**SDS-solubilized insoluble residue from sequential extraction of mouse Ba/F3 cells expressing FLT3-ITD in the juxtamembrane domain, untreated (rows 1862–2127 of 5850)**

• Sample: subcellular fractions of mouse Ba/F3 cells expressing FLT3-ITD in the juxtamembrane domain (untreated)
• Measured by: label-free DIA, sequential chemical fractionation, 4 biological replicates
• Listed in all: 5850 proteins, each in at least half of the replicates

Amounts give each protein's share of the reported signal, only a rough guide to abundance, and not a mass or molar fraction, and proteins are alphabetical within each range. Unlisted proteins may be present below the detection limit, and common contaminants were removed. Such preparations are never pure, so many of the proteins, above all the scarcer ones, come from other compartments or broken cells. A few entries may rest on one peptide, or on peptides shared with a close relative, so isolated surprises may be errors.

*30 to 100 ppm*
gene,known location
3110082I17Rik,
A430005L14Rik,
Abcd1,peroxisome and mitochondrion
Abhd12,endoplasmic reticulum and mitochondrion
Abracl,
Acot7,cytoplasm and cytosol
Acox1,peroxisome
Acp1,cytoplasm
Acsl4,mitochondrion and peroxisome
Adgrg1,cell membrane and secreted
Adnp2,nucleus
Akap9,Golgi and cytoplasm
Alkbh5,nucleus
Ap3s1,Golgi and cytoplasmic vesicle membrane
Arhgap17,membrane and cytoplasm
Arl1,Golgi and membrane
Arl8b,late endosome membrane and lysosome
Atm,nucleus and cytoplasmic vesicle
Atox1,
Atp5pd,mitochondrion
Bax,mitochondrion and cytoplasm
Bbx,nucleus
Bckdk,mitochondrion
Brms1,nucleus and cytoplasm
Capns1,cytoplasm and cell membrane
Cdc37,cytoplasm
Cdipt,endoplasmic reticulum and cell membrane
Cenpo,nucleus and chromosome
Cep131,cytoplasm and cytoskeleton
Cfp,secreted
Chd8,nucleus
Chmp4b,cytoplasm and cytosol
Cir1,nucleus and cytoplasm
Ckap2,cytoplasm and cytoskeleton
Clasp1,cytoplasm and cytoskeleton
Clasp2,cytoplasm and cytoskeleton
Clic4,cytoplasm and cytoskeleton
Clptm1l,endoplasmic reticulum
Cnot10,cytoplasm and nucleus
Cnot7,nucleus and cytoplasm
Commd3,cytoplasm and nucleus
Copg2,cytoplasm and cytosol
Cops4,cytoplasm and nucleus
Csde1,cytoplasm and stress granule
Cstf2t,nucleus
Cul4b,cytoplasm and nucleus
Cxxc1,nucleus
Cyb5a,endoplasmic reticulum and microsome membrane
Cyp11a1,mitochondrion
Dctn1,cytoplasm and cytoskeleton
Ddias,cytoplasm and nucleus
Derl1,endoplasmic reticulum
Dhrs7,endoplasmic reticulum
Dis3,cytoplasm and nucleus
Dnajc8,nucleus
Eci1,mitochondrion
Eef1b,
Ehmt1,nucleus and chromosome
Eif2a,
Eif3h,cytoplasm
Eif4e,cytoplasm and p-body
Epx,cytoplasmic granule
Ercc3,nucleus
Exoc4,midbody and midbody ring
Faah,endoplasmic reticulum and Golgi
Fam136a,
Fam210a,membrane and mitochondrion
Fam98a,
Fnbp4,
Foxp1,nucleus
Galnt2,Golgi and secreted
Galnt7,Golgi
Gata2,nucleus
Gbf1,Golgi and endoplasmic reticulum
Gigyf2,
Glrx,cytoplasm
Gm5483,
Gm6133,
Gmip,
Gnas,
Gnpat,peroxisome
Golph3l,Golgi
Gorasp2,Golgi and endoplasmic reticulum
Gosr1,Golgi
Gosr2,Golgi and endoplasmic reticulum
Grn,secreted and lysosome
Gspt1,
Gtf2h5,nucleus and cytoplasm
Gtf3c2,nucleus
Gtf3c5,nucleus
H2-D1,
Hsdl1,mitochondrion
Ice1,nucleus and cajal body
Ide,cytoplasm and cytosol
Ifitm3,cell membrane and late endosome membrane
Ints11,nucleus and cytoplasm
Ints9,nucleus and cytoplasm
Ipo5,cytoplasm and nucleus
Iqgap1,cell membrane and nucleus
Kdm2b,nucleus and nucleolus
Kdm6a,nucleus
Lars,
Lman2l,endoplasmic reticulum and Golgi
Lonp2,peroxisome
Lrrc40,
Lyrm4,mitochondrion and nucleus
Man1b1,endoplasmic reticulum
Map2k1,cytoplasm and cytoskeleton
Mapk1,cytoplasm and cytoskeleton
Mapre1,cytoplasm and cytoskeleton
Marf1,peroxisome
Mars,
Mbd1,nucleus and chromosome
Mbip,nucleus and cytoplasm
Mdh1,cytoplasm and cytosol
Mecr,mitochondrion
Med10,nucleus
Med14,nucleus
Med23,nucleus
Mepce,nucleus
Mgat1,Golgi and cytoplasm
Morc2a,nucleus and cytoplasm
Morf4l1,nucleus
Mrpl18,mitochondrion
Mrpl20,mitochondrion
Mrpl21,mitochondrion
Mrpl37,mitochondrion
Mrpl39,mitochondrion
Mrpl4,mitochondrion
Mrpl43,mitochondrion
Mrpl49,mitochondrion
Mrpl58,mitochondrion
Mrps15,mitochondrion
Mrps16,mitochondrion
Mrps17,mitochondrion
Mrps18a,mitochondrion
Mrps2,mitochondrion
Mrps23,mitochondrion
Mrps28,mitochondrion
Mrps9,mitochondrion
Msl1,nucleus and nucleoplasm
Mtch1,mitochondrion
Myh14,
Nap1l4,nucleus and cytoplasm
Ncaph,nucleus and cytoplasm
Ncor2,nucleus
Ndufab1,mitochondrion
Nelfb,nucleus
Nemp1,nucleus
Nfatc2,cytoplasm and nucleus
Nkapd1,
Nnt,mitochondrion
Nsd2,nucleus and chromosome
Nsdhl,endoplasmic reticulum and lipid droplet
Ntpcr,
Nubpl,mitochondrion
Odr4,membrane
Os9,endoplasmic reticulum
Oxsr1,cytoplasm
Pbdc1,
Pcnp,nucleus
Pdcd10,cytoplasm and Golgi
Pex16,peroxisome
Pfdn2,nucleus and cytoplasm
Pgd,cytoplasm
Phf10,nucleus
Phf2,nucleus and nucleolus
Phf8,nucleus and nucleolus
Pigt,endoplasmic reticulum
Plod3,rough endoplasmic reticulum and endoplasmic reticulum
Pnkp,nucleus
Polr1b,nucleus and nucleolus
Pop4,nucleus and nucleolus
Ppp1r8,nucleus
Ppp2ca,cytoplasm and nucleus
Prdm10,nucleus
Prdx2,cytoplasm
Prdx6,cytoplasm and lysosome
Prkar1a,cell membrane
Prkar2a,cytoplasm and cell membrane
Psma3,cytoplasm and nucleus
Psma5,cytoplasm and nucleus
Psmb1,cytoplasm and nucleus
Psmb2,cytoplasm and nucleus
Psmd12,
Psmd6,
Psmd8,
Psme3,nucleus and cytoplasm
Rai1,cytoplasm and nucleus
Rbm12b2,
Rbms1,nucleus
Rdh13,mitochondrion
Recql5,nucleus and nucleoplasm
Riox2,nucleus and nucleolus
Rnf20,nucleus
Rnf40,nucleus
Rrm2,cytoplasm and nucleus
Samd1,nucleus and chromosome
Sdf2l1,endoplasmic reticulum
Sec24c,
Setd1a,nucleus and chromosome
Slc30a7,Golgi and cytoplasmic vesicle
Slc30a9,mitochondrion and nucleus
Slc35b2,Golgi
Smdt1,mitochondrion
Smim15,membrane
Snip1,nucleus
Snrnp27,nucleus
Spata5,
Srm,
Srpk1,cytoplasm and nucleus
Stk24,cytoplasm and nucleus
Stmn1,cytoplasm and cytoskeleton
Stx12,endosome membrane and Golgi
Stx7,early endosome membrane
Sugt1,cytoplasm and nucleus
Supv3l1,nucleus and mitochondrion
Tacc1,cytoplasm and nucleus
Taf3,nucleus
Taf5,nucleus
Taf7,nucleus
Taf8,nucleus and cytoplasm
Tbxas1,endoplasmic reticulum
Terf2,nucleus and chromosome
Tfrc,cell membrane and melanosome
Tma16,nucleus
Tmc5,membrane
Tmed4,endoplasmic reticulum
Tmem165,Golgi
Tmem168,nucleus
Tmem230,membrane and cytoplasmic vesicle
Tpt1,cytoplasm
Trim33,nucleus
Trir,
Trmt10c,mitochondrion
Ttf1,nucleus and nucleolus
Txnl4a,nucleus
Uba2,cytoplasm and nucleus
Ube2c,
Ube2e1,nucleus
Ube2k,cytoplasm
Ube2l3,nucleus and cytoplasm
Ubn2,
Ubqln1,nucleus and cytoplasm
Ubxn1,cytoplasm
Uhrf2,nucleus and chromosome
Uimc1,nucleus
Umps,
Usp3,nucleus and cytoplasm
Utp23,nucleus and nucleolus
Vasp,cytoplasm and cytoskeleton
Vps72,nucleus
Vti1b,early endosome membrane and late endosome membrane
Was,cytoplasm and cytoskeleton
Wdr55,nucleus and nucleolus
Wdr83,cytoplasm and lysosome
Wipf1,cytoplasmic vesicle and cytoplasm
Xpnpep3,mitochondrion and cytoplasm
Xrcc5,nucleus and nucleolus
Yars2,mitochondrion
Ythdf2,cytoplasm and cytosol
Ywhaq,cytoplasm
Zcchc9,nucleus and nucleolus
Zmat2,nucleus
Zmynd11,nucleus and chromosome
Zmynd8,